G6pc3 – Glucose-6-phosphatase 3, Mus musculus

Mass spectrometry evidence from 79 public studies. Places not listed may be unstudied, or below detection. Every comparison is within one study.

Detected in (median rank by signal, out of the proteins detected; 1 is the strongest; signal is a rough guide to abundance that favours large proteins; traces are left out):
• Hepa 1-6 cells  #320 of 4500 (1 study)
• liver-recruited macrophages  #1700 of 4600 (1 study)
• sperm  #1700 of 4200 (3 studies, 1000 to 2500)
• skeletal muscle  #2200 of 6600 (2 studies, 1600 to 2900)
• subcutaneous adipose tissue  #2600 of 8700 (1 study)
• NCU10K cells  #1700 of 3600 (1 study)
• visceral adipose tissue  #2800 of 8700 (1 study)
• spinal cord stem cell cultures  #2800 of 7700 (1 study)
• colon  #3200 of 9400 (2 studies, 2700 to 3700)
• B16-F10 cells  #2900 of 7400 (1 study)
• brain endothelial cells  #2500 of 5500 (3 studies, 920 to 2900)
• intestinal epithelial cells  #3000 of 7300 (1 study)
• cancer-associated fibroblasts  #2600 of 5500 (1 study)
• MIN6 cells  #3300 of 8300 (1 study)
• spleen  #3400 of 8700 (2 studies, 2500 to 4400)
• brown adipose tissue  #3100 of 7000 (2 studies, 2800 to 3500)
• primary neurons  #3600 of 9200 (1 study)
• cultured microglia  #3200 of 7000 (1 study)
• proximal colon  #3100 of 5900 (1 study)
• corpus callosum  #2700 of 4500 (1 study)
• intestine  #3600 of 8000 (1 study)
• retina  #3300 of 6700 (2 studies)
• hematopoietic progenitor cells  #3300 of 6600 (1 study)
• thoracic aorta  #3600 of 7900 (1 study)
• IMG microglial cells  #3700 of 8100 (1 study)
• brain  #3400 of 6700 (7 studies, 2800 to 6400)
• gonadal white adipocytes  #3600 of 7600 (1 study)
• colon epithelium (Mus musculus with Citrobacter rodentium)  #3300 of 6300 (1 study)
• hippocampal neurons  #3800 of 8000 (1 study)
• cytotoxic T cells  #3400 of 6600 (1 study)
• distal colon  #3400 of 6000 (1 study)
• AML cells  #3300 of 5600 (1 study)
• hippocampus  #3600 of 6600 (5 studies, 850 to 4000)
• heart  #3300 of 5500 (1 study)
• pancreatic islets  #3900 of 7200 (4 studies, 3200 to 4600)
• microglia  #3800 of 6500 (4 studies, 2800 to 4600)
• cerebral cortex  #4000 of 7100 (2 studies, 3900 to 4200)
• cortical neurons  #3700 of 6000 (1 study)
• pancreas  #4300 of 7900 (1 study)
• MutuDC cells  #3500 of 5200 (1 study)
• blood myeloid cells  #3800 of 6000 (1 study)
• immortalized bone marrow-derived macrophages  #3500 of 5100 (1 study)
• embryonic fibroblasts  #4100 of 6900 (7 studies, 2000 to 5100)
• cardiomyocytes  #3700 of 5500 (1 study)
• kidney  #4100 of 6600 (7 studies, 1100 to 6200)
• BV-2 cells  #4300 of 7100 (2 studies, 4100 to 4500)
• bone marrow-derived macrophages  #4100 of 6300 (2 studies, 4000 to 4100)
• lung  #4800 of 8400 (3 studies, 4300 to 5400)
• pancreatic cancer cells  #4400 of 7100 (1 study)
• stomach  #4800 of 8000 (2 studies, 3800 to 5700)
• T cells  #5000 of 7400 (1 study)

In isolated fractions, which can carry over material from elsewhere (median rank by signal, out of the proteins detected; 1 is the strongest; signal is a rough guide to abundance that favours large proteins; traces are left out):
• brain, extracellular vesicles  #780 of 3700 (1 study)
• bone marrow, membranes  #1200 of 8500 (1 study)

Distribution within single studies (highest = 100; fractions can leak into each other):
• kidney 100, lung 31, spleen 22
• cerebellum 100, hippocampus 70, cerebral cortex 47

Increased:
• B cells purified from lymph nodes of adult C57BL/6 mice; anti-CD40 + IL-4 (40 h) vs naive: 3-fold (n=3)
• brain of C57BL/6J mice; 4 weeks vs 1 week of age: 1.6-fold (n=9)
• in vitro activated cytotoxic T lymphocytes from mouse, maintained in IL-2; Usp30 knockout vs wild type, IL-2 maintained: 1.5-fold (n=4)
• cultured mouse keratinocytes co-cultured with dermal fibroblasts; Foxn1 overexpression vs GFP control, both in normoxia: 2.2-fold

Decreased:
• primary B cells from mouse lymph nodes; activated vs naive: 2.3-fold (n=3)
• B cells purified from lymph nodes of adult C57BL/6 mice; anti-IgM (40 h) vs naive: 1.8-fold (n=3)
• immortalized adult-derived mouse microglial (IMG) cells; Kdm5b knockout pool vs wild type, both with 50 mM ethanol for 24 h: 2.3-fold (n=3)
• mini-gut organoids grown from mouse Lgr5+ intestinal stem cells in Matrigel; differentiated enterocyte-like state (Wnt inhibition with IWP-2) vs crypt-like state (Wnt stimulation with CHIR99021): 2.3-fold (n=3)
• mini-gut organoids grown in Matrigel from mouse Lgr5+ intestinal stem cells; differentiated (Wnt inhibition, IWP-2) vs crypt-like (Wnt stimulation, CHIR99021): 2.3-fold (n=3)

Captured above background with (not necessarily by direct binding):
• biotinylated proteins captured from hippocampal CA1 pyramidal neurons of mice; PSD95 intrabody-TurboID vs control TurboID, AppNL-G-F mice, 1 month: 2.4-fold (n=4)
• biotinylated proteins captured from hippocampal CA1 pyramidal neurons of mice; PSD95 intrabody-TurboID vs control TurboID, wild-type mice, 6 months: 2.9-fold (n=4)

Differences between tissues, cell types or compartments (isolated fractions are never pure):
• Mus musculus; brain capillary fraction vs whole brain lysate: 2.3-fold higher (n=4)
• Mus musculus; isolated brain endothelial cells vs full brain tissue: 1.7-fold higher (n=4)
• Mus musculus; lung vs kidney: 3.6-fold lower (n=3)
• mouse neural stem cells; nucleus vs cytosol: 8.8-fold higher (n=4)